## deoxyDHCer 20:0

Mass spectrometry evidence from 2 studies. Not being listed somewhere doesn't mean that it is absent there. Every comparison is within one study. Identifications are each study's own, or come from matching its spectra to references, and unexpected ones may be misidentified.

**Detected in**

  epididymal adipose tissue (Mus musculus) — 1 study
  cerebral cortex (Mus musculus) — 1 study
  liver (Mus musculus) — 1 study
  skeletal muscle (Mus musculus) — 1 study